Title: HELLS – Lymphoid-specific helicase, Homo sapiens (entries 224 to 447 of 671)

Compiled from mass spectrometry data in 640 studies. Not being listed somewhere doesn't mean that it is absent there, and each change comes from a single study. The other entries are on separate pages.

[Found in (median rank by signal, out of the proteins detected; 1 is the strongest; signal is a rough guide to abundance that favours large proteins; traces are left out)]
- blastocyst — #2600 of 5800 (1 study)
- activated CD4+ T cells — #2000 of 3400 (1 study)
- MDA-MB-231 cells — #2600 of 5900 (19 studies, middle half 2100 to 3200)
- renal proximal tubular epithelial cells — #3000 of 7500 (1 study)
- HCCLM3 cells — #2600 of 5800 (1 study)
- PeTa cells — #2100 of 3700 (1 study)
- SW1990 cells — #2900 of 7000 (1 study)
- gastric cancer cell lines — #3000 of 7500 (1 study)
- HUVEC-CS cells — #2700 of 5900 (1 study)
- tumor pericytes — #2600 of 5600 (1 study)
- cortical plate — #1800 of 2600 (1 study)
- cerebral organoids — #2700 of 6100 (4 studies, 1600 to 4600)
- urothelial cells (Homo sapiens with BK polyomavirus) — #3000 of 7500 (1 study)
- A549 cells (Homo sapiens with Severe acute respiratory syndrome coronavirus 2) — #2700 of 6000 (2 studies, 2400 to 3100)
- Patu-T cells — #1900 of 2800 (1 study)
- RH36 cells — #2300 of 4300 (1 study)
- EOL-1 cells — #2700 of 5900 (1 study)
- ML-2 cells — #2700 of 5800 (1 study)
- IMR-90 cells — #3100 of 7500 (1 study)
- AC16 cells (Homo sapiens with Severe acute respiratory syndrome coronavirus 2) — #2400 of 4400 (1 study)
- PL-21 cells — #2700 of 5700 (1 study)
- A549 cells (Homo sapiens with Influenza B virus) — #2600 of 5300 (1 study)
- U1 cells (Homo sapiens with Human immunodeficiency virus 1) — #2900 of 6400 (1 study)
- GAMG cells — #3100 of 7400 (1 study)
- HepG2 cells — #3200 of 7700 (13 studies, middle half 2700 to 3900)
- Mono-Mac-6 cells — #2800 of 6000 (1 study)
- JHOC-5 cells — #3000 of 6900 (2 studies, 2700 to 3400)
- Calu-3 cells (Homo sapiens with Severe acute respiratory syndrome coronavirus 2) — #3200 of 7400 (2 studies, 2200 to 4100)
- MFM223 and MDA-MB-231 cells — #3100 of 6900 (1 study)
- MKL-1 cells (Homo sapiens with Merkel cell polyomavirus) — #2300 of 3900 (1 study)
- Ishikawa cells — #3100 of 6800 (1 study)
- luminal progenitor cells — #2800 of 5800 (1 study)
- OCI-AML3 cells — #2500 of 4500 (2 studies, 1800 to 3200)
- HFFF-TERT fibroblasts (Homo sapiens with human cytomegalovirus) — #3200 of 7300 (1 study)
- TT cells — #3400 of 8100 (1 study)
- SK-N-BE(2)-C cells — #2600 of 4700 (1 study)
- ACHN cells — #2200 of 3400 (1 study)
- osteoblasts — #3200 of 7100 (1 study)
- transplanted colon organoids — #2600 of 4700 (1 study)
- induced neurons — #3500 of 8100 (2 studies, 3000 to 4000)
- AsPC-1 cells — #3200 of 6700 (1 study)
- OCI-AML5 cells — #3000 of 5900 (1 study)
- AML cells — #3000 of 6000 (3 studies, 1600 to 4500)
- U-87 MG cells — #3500 of 7900 (2 studies, 3100 to 3800)
- urothelial cells — #3400 of 7500 (1 study)
- MNT-1 cells — #3000 of 5800 (2 studies, 1400 to 4600)
- MM6 cells — #3000 of 5900 (1 study)
- LPS141 cells — #3200 of 6600 (1 study)
- U2OS cells — #3300 of 6700 (11 studies, middle half 2600 to 3700)
- SET-2 cells — #3100 of 5900 (1 study)
- SIG-M5 cells — #3100 of 5800 (1 study)
- colon cancer cells — #3200 of 6100 (1 study)
- MOLM-13 cells — #3100 of 5800 (3 studies, 2300 to 3500)
- VL-17A cells — #3200 of 6100 (1 study)
- EBC-1 cells — #3400 of 7100 (1 study)
- telencephalic organoids — #3100 of 5900 (1 study)
- H1299 cells — #3500 of 7500 (2 studies, 2100 to 5000)
- HEL92.1.7 cells — #3100 of 5800 (1 study)
- HFFF-TERT fibroblasts (Homo sapiens with Human betaherpesvirus 5) — #3300 of 6200 (1 study)
- WaGa cells (Homo sapiens with Merkel cell polyomavirus) — #2700 of 4200 (1 study)
- testis — #3200 of 5700 (1 study)
- hTERT RPE-1 cells — #3700 of 7800 (2 studies, 2900 to 4500)
- GSC456 glioblastoma stem cells — #3500 of 7000 (1 study)
- A431 cells — #3800 of 8000 (2 studies, 3300 to 4300)
- 143B cells — #2900 of 4500 (1 study)
- PC-3 cells — #3800 of 7500 (3 studies, 3300 to 3800)
- U251 cells — #3500 of 6600 (2 studies, 3400 to 3700)
- NIH:OVCAR-3 cells — #3100 of 4900 (1 study)
- SK-OV-3 cells — #2700 of 3900 (1 study)
- Hs 578T cells — #3200 of 5500 (1 study)
- SCC13 cells — #2900 of 4400 (1 study)
- brain organoids (Homo sapiens with Oropouche virus) — #3200 of 5200 (1 study)
- BeWo b30 cells — #2800 of 4000 (1 study)
- cancer-associated fibroblasts — #3600 of 6700 (2 studies, 2900 to 4300)
- iPSC-derived macrophages — #4200 of 9100 (1 study)
- HK-2 cells (Homo sapiens with Severe acute respiratory syndrome coronavirus 2) — #2900 of 4300 (1 study)
- BLM cells — #3900 of 7700 (1 study)
- SW1463 cells — #4200 of 8600 (1 study)
- iPSC-derived astrocytes (Homo sapiens with JC polyomavirus) — #3900 of 7600 (1 study)
- Huh7 xenograft tumor (Homo sapiens with Mus musculus) — #3000 of 4400 (1 study)
- RPE-1 cells — #3100 of 4600 (1 study)
- A1847 cells — #3000 of 4400 (1 study)
- ES-2 cells — #3200 of 4800 (1 study)
- MV4-11 cells — #3800 of 7000 (4 studies, 3000 to 4000)
- MCF10A cells — #3900 of 7400 (3 studies, 1700 to 5700)
- CaOV3 cells — #3300 of 5000 (1 study)
- SK-MEL-239 cells — #3200 of 4700 (1 study)
- LNCaP AI cells — #3800 of 6700 (1 study)
- THP-1 cells (Homo sapiens with Semliki Forest virus) — #3300 of 4900 (1 study)
- giant cell tumor of bone cells — #3900 of 7000 (1 study)
- K562 cells — #3900 of 7000 (14 studies, middle half 2700 to 4400)
- NCI-H2030 cells — #3800 of 6500 (2 studies, 3400 to 4100)
- H460 cells — #3800 of 6500 (1 study)
- CD34+ hematopoietic stem/progenitor cells — #4000 of 7000 (1 study)
- BJ-5ta cells — #3800 of 6400 (1 study)
- H441 cells — #4300 of 7700 (2 studies, 3800 to 4800)
- mesenchymal stem cells — #3900 of 6300 (1 study)
- LNCaP cells — #4000 of 6700 (3 studies, 3900 to 4700)
- PSN1 cells — #4700 of 8900 (1 study)
- pancreas — #4000 of 6400 (1 study)
- UT-7 cells — #3800 of 5900 (1 study)
- DAOY cells — #3900 of 5900 (2 studies, 3200 to 4500)
- iPSC-derived endothelial cells — #4200 of 6700 (1 study)
- SK-MEL-147 cells — #4600 of 8000 (1 study)
- A549-ACE2 cells (Homo sapiens with Severe acute respiratory syndrome-related coronavirus) — #3900 of 5700 (1 study)
- MD55A3 cells — #4600 of 7700 (1 study)
- MelJuSo cells — #4300 of 6700 (1 study)
- VCaP cells — #4400 of 7100 (1 study)
- medulloblastoma tumor — #4800 of 8300 (1 study)
- medulloblastoma — #4700 of 7700 (2 studies)
- umbilical vein endothelial cells — #4400 of 6700 (1 study)
- placenta barrier model — #4500 of 7000 (1 study)
- melanoma cells — #4700 of 7400 (1 study)
- mobilized peripheral blood CD34+ cells — #5000 of 8300 (1 study)
- NCI-H1975 cells — #5100 of 7900 (1 study)
- HFFF2 cells (Homo sapiens with Human betaherpesvirus 5) — #4700 of 6800 (1 study)
- leukemic stem/progenitor cells — #5100 of 7800 (1 study)
- mesangial cells — #4800 of 6800 (1 study)
- lentoid bodies — #5600 of 8700 (1 study)
- iPSC-derived neural cells — #5500 of 8300 (1 study)
- ovarian tumor — #5900 of 8900 (1 study)

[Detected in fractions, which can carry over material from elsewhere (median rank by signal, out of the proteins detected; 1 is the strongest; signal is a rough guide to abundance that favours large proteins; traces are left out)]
- Huh7 cells, nucleus — #170 of 4200 (1 study)
- MM.1S cells, cell surface — #200 of 2900 (1 study)
- fibroblasts, nucleus — #340 of 6600 (1 study)
- fibroblasts, nucleus (Homo sapiens with Murine respirovirus) — #390 of 6600 (1 study)
- HEK293 cells, chromatin — #330 of 4500 (1 study)
- BEAS-2B cells, nucleus — #440 of 3600 (1 study)
- HAP1 cells, nucleus — #400 of 2400 (1 study)
- HEK293 cells, polysome fractions 11-20 — #390 of 2300 (1 study)
- REH cells, nucleus — #370 of 1400 (1 study)
- AMO-1 cells, cell surface — #610 of 3400 (1 study)
- Huh7 cells, cytoplasm — #900 of 5700 (1 study)
- KBM-7 cells, chromatin — #690 of 3200 (1 study)
- HEK293 cells, polysome fractions 9-10 — #660 of 2900 (1 study)
- HEK293T cells, lysosomes — #640 of 2700 (1 study)
- Jurkat cells, nucleus — #550 of 1900 (1 study)
- HEK293 cells, Sarkosyl-soluble fraction — #800 of 3300 (1 study)
- HCT116 cells, nucleus — #680 of 2300 (1 study)
- ARH-77 cells, cell surface — #720 of 2500 (1 study)
- HEK293T cells, microsomes — #1400 of 6400 (1 study)
- RPE1 cells, chromatin — #1200 of 4600 (1 study)
- HEK293F cells, nucleus — #1300 of 5100 (1 study)
- PC-3 cells, membranes — #1300 of 4600 (1 study)
- IMR-90 cells, insoluble fraction — #1900 of 7300 (1 study)

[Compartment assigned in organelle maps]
- nucleus — U2OS cells, NCI-H2009 cells, Flp-In 293 cells, HEK293 cells, CFBE41o- cells
- nucleosol — HCC827 cells, MCF7 cells

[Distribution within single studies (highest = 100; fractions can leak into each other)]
- CAL-51 cells 100, MCF7 cells 61, T47D cells 59, SUM149PT cells 57, down to HCC1419 cells 31
- induced pluripotent stem cells 100, embryoid bodies 67, foreskin fibroblasts 16
- induced pluripotent stem cells 100, RKO cells 49, HT-29 cells 40
- embryonic stem cells 100, embryoid bodies 56, foreskin fibroblasts 31
- embryonic stem cells 100, embryoid bodies 38, foreskin fibroblasts 29
- KOPN-8 cells cell surface 100, BEL-1 cells cell surface 75, BV-173 cells cell surface 51, REH cells cell surface 44, down to TOM-1 cells cell surface 14
- SD-1 cells 100, SKM-1 cells 94, THP-1 cells 90, RS4;11 cells 83, down to ME-1 cells 21
- SU.86.86 cells 100, KYSE-270 cells 93, COR-L24 cells 87, TT cells 41
- 2102Ep cells 100, embryonic stem cells 70
- induced pluripotent stem cells 100, iPSC-derived endothelial cells 8, HUVEC 6
- HEK293T cells 100, Jurkat cells 80, CAL-33 cells 40, SK-N-AS cells 25
- HEK293T cells 100, HCT116 cells 75, RPE1 cells 53, U2OS cells 23
- PH5CH hepatocytes 100, HLE cells 80, HLF cells 78, HuH-1 cells 71, down to SNU-387 cells 15
- Jurkat cells 100, LPS141 cells 97, BLM cells 86, NCI-H2030 cells 80, down to MCF7 cells 32
- PANC-1 cells 100, HPAC cells 91, Panc 10.05 cells 65, SW1990 cells 46, down to AsPC-1 cells 37
- A549 cells 100, HEK293 cells 82, Jurkat cells 57, K562 cells 45, down to LNCaP cells 5
- PH5CH cells 100, PH5CM-LTb1 cells 98, PH5CH-LTm cells 95, HLE cells 80, down to SNU-387 cells 15
- IGROV1 cells 100, A2780 cells 63, NIH:OVCAR-3 cells 60, CaOV3 cells 55, down to SK-OV-3 cells 16
- fractions of neural stem cells: nucleus 100, whole 30, cytosol 15

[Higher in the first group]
- PTGES3 CRISPRi knockdown vs control sgRNA — human 22Rv1 prostate cancer cells expressing CRISPRi — 1.7-fold (n=3)
- dBET6-resistant vs parental — human A1847 ovarian cancer cells — 2-fold (n=4)
- EBV infection (2 days) vs uninfected — primary B cells isolated from human peripheral blood and cultured — 2.1-fold (n=3)
- EBV infection (4 days) vs uninfected — primary B cells isolated from human peripheral blood and cultured — 9.2-fold (n=3)
- EBV infection (7 days) vs uninfected — primary B cells isolated from human peripheral blood and cultured — 7.1-fold (n=3)
- EBV infection (14 days) vs uninfected — primary B cells isolated from human peripheral blood and cultured — 5.8-fold (n=3)
- EBV infection (28 days) vs uninfected — primary B cells isolated from human peripheral blood and cultured — 3.9-fold (n=3)
- BRG1 knockout after 8 months vs early time point — human HCT116 colorectal cancer cells — 1.4-fold (n=2)
- heat shock vs control — crude chromatin fraction of human HEK293 cells — 3.6-fold (n=3)
- heat shock followed by recovery vs control — crude chromatin fraction of human HEK293 cells — 3-fold (n=3)
- MG132 vs untreated, in wild type — cytosolic fraction of human HEK293 cells — 1.6-fold (n=3)
- MG132 vs untreated, in Tim8b knockout — cytosolic fraction of human HEK293 cells — 1.6-fold (n=3)
- MG132 vs DMSO in complete medium — human HEK293T cells — 1.6-fold (n=4)
- MLN4924 vs DMSO in complete medium — human HEK293T cells — 1.8-fold (n=4)
- MG132 (from 2 h after infection) vs no MG132, in vaccinia virus infection at 12 h — human HFFF-TERT fibroblasts — 1.7-fold (n=3)
- NCGC-6782 (1 µM, 24 h) vs DMSO — human HT-1080 cells — 1.8-fold (n=4)
- 6 h (S phase) vs 0 h after release from palbociclib arrest — human hTERT-RPE-1 cells synchronised with palbociclib — 1.8-fold (n=2)
- 10 h (G2) vs 0 h after release from palbociclib arrest — human hTERT-RPE-1 cells synchronised with palbociclib — 2.3-fold (n=2)
- 15 h (M/early G1) vs 0 h after release from palbociclib arrest — human hTERT-RPE-1 cells synchronised with palbociclib — 2.4-fold (n=2)
- FAM134A/B/C, TEX264 and CCPG1 quintuple knockout vs wild type — day-12 induced neurons derived from human H9 embryonic stem cells — 1.4-fold (n=3)
- iPSC 201B7 vs parental dermal fibroblasts — human induced pluripotent stem cells 201B7 vs human dermal fibroblasts HDF1388 in culture — 13-fold (n=3)
- pitavastatin plus GGPP vs pitavastatin alone, in BRAF-inhibitor resistant cells — human K029A melanoma cells — 1.8-fold (n=3)
- squamous cell carcinoma vs adenocarcinoma — early-stage non-small cell lung cancer tumours — 1.7-fold (n=32)
- large cell carcinoma vs adenocarcinoma — early-stage non-small cell lung cancer tumours — 1.4-fold (n=22)
- large cell neuroendocrine carcinoma vs adenocarcinoma — early-stage non-small cell lung cancer tumours — 2.4-fold (n=10)
- CX-5461 (18 h) vs untreated — human MDA-MB-231 breast cancer cells — 1.8-fold (n=5)
- WEHI-092 (10 µM, 24 h) vs DMSO — human MiaPaCa-2 pancreatic cancer cells — 1.7-fold (n=5)
- 12 h after enzymatic dissociation vs undissociated monolayer — human induced pluripotent stem cell-derived retinal pigment epithelium monolayers — 1.6-fold (n=3)
- 48 h after enzymatic dissociation vs undissociated monolayer — human induced pluripotent stem cell-derived retinal pigment epithelium monolayers — 2.1-fold (n=3)

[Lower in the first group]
- 6 Gy irradiation (48 h) vs untreated, in PBRM1 knockout cells — human 1BR3-hTERT immortalized fibroblasts — 6.6-fold (n=2)
- 22Rv1 prostate cancer cells vs benign RWPE-1 cells, both in MEM — human 22Rv1 prostate cancer cells vs human RWPE-1 benign prostate epithelial cells — 1.5-fold (n=3)
- auranofin vs untreated control — human A375 melanoma cells — 2-fold (n=3)
- vemurafenib (24 h) vs untreated — human A375 melanoma cells — 2.4-fold (n=3)
- riboflavin-deficient vs 1 µM riboflavin medium, 144 h — human A375 melanoma cells — 2.8-fold (n=5)
- CR-1-31-B (10 nM, 36 h) vs DMSO — human A375 melanoma cells — 1.5-fold (n=4)
- CR-1-31-B (10 nM, 36 h) vs DMSO — BRAF-inhibitor-resistant human A375R melanoma cells selected with PLX4032 — 1.7-fold (n=4)
- gefitinib (48 h) vs untreated, both with control siRNA — human A431 epidermoid carcinoma cells — 1.7-fold (n=3)
- gefitinib (48 h) vs untreated, both with BCL6 siRNA — human A431 epidermoid carcinoma cells — 1.4-fold (n=3)
- PR8 wild-type influenza A virus infection vs mock — human A549 cells — 1.7-fold (n=6)
- PR8 virus with NS1 F103/M106 infection vs mock — human A549 cells — 2.4-fold (n=6)
- RTCB knockout vs non-targeting control, both pre-treated with interferon alpha — human A549 lung adenocarcinoma cells pre-treated with interferon alpha — 1.6-fold (n=4)
- bleomycin (60 ug/mL, 72 h) vs DMSO control — human A549 lung adenocarcinoma cells — 2.9-fold (n=5)
- dexamethasone (1 µM, 48 h) vs untreated — human A549 lung adenocarcinoma cells — 3.8-fold (n=4)
- influenza A virus infection (18 h) vs mock — human A549 cells — 1.8-fold (n=3)
- cisplatin vs dimethylformamide vehicle — human A549 lung carcinoma cells — 2.6-fold (n=5)
- PRDX6 knockdown vs control siRNA — human A549 lung carcinoma cells — quantified only in Control (n=3)
- tubercidin vs DMSO, SARS-CoV-2 infected — human A549-ACE2 cells — quantified only in SARS-CoV-2 DMSO (n=4)
- SARS-CoV-2 infection (24 h) vs uninfected — human A549-ACE2 cells — 1.4-fold (n=2)
- TGS1 knockdown vs control shRNA — human acute myeloid leukaemia cells — 1.7-fold (n=3)
- LPS (24 h) vs untreated — differentiated polarized monolayers of human ARPE-19 cells — 1.9-fold (n=3)
- 24 h after induction vs uninduced, both DMSO vehicle — chromatin fraction of human BLaER1 cells — 1.7-fold (n=3)
- 20 µM E2 vs untreated — human BT474 breast cancer cells — 3.1-fold (n=4)
- ancestral SARS-CoV-2 (3 days) vs UV-inactivated ancestral virus — human Calu-3 lung adenocarcinoma cells — 1.3-fold (n=3)
- ancestral SARS-CoV-2 (3 days) vs not infected — human Calu-3 lung adenocarcinoma cells — 1.3-fold (n=3)
- alpha variant SARS-CoV-2 (3 days) vs not infected — human Calu-3 lung adenocarcinoma cells — 1.4-fold (n=3)
- tazemetostat vs DMSO, wild-type HIV-1 infection — human CD4+ T cells infected in vitro with wild-type HIV-1 — 2.3-fold (n=6)
- 1000 U interferon-beta vs vehicle at time point 7 — primary human CD4 T cells — 1.6-fold (n=4)
- day 25 vs day 0 of differentiation — human cerebral organoids derived from stem cells — 1.7-fold (n=4)
- day 43 vs day 0 of differentiation — human cerebral organoids derived from stem cells — 2.4-fold (n=4)